L7N0F2 – Ig-like domain-containing protein in Canis lupus

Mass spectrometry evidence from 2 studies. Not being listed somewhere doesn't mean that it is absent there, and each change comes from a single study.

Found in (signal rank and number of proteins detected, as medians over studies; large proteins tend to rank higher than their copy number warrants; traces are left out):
• cerebrospinal fluid; #37 of 1000 (1 study)

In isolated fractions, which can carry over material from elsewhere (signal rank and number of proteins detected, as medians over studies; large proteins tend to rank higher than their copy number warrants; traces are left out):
• cecum, mucus; #17 of 2700 (1 study)
• distal colon, mucus; #24 of 3600 (1 study)
• proximal colon, mucus; #31 of 3200 (1 study)
• cerebrospinal fluid, SEC fraction 5; #27 of 1200 (1 study)
• cerebrospinal fluid, depleted of abundant proteins; #33 of 1100 (1 study)
• duodenum, mucus; #120 of 3300 (1 study)
• ileum, mucus; #130 of 3100 (1 study)
• cerebrospinal fluid, SEC fraction 4; #78 of 1100 (1 study)
• cerebrospinal fluid, extracellular vesicles; #120 of 1300 (1 study)
• jejunum, mucus; #340 of 3500 (1 study)

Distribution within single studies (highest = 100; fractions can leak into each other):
• fractions of cerebrospinal fluid: SEC fraction 5 100, depleted of abundant proteins 89, whole 66, SEC fraction 4 23, down to extracellular vesicles 14

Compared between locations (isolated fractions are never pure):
• SEC fraction 3 (EV-enriched) vs intact CSF [pooled cerebrospinal fluid from dogs]: 4.6-fold lower (n=3)
• SEC fraction 3 vs SEC fraction 5 [pooled cerebrospinal fluid from dogs]: 8.5-fold lower (n=3)